Heat shock protein hsp90-like protein (CTHT_0068330) in Chaetomium thermophilum

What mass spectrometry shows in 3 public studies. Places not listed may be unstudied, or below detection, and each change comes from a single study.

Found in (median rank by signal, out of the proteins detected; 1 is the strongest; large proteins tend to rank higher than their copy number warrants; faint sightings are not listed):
- cultured cells	#10 of 5000 (1 study)
- mycelium	#13 of 3700 (1 study)

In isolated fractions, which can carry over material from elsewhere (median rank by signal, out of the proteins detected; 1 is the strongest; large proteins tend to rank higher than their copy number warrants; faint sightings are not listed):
- cultured cells, high-molecular-weight SEC fractions	#1 of 3000 (1 study)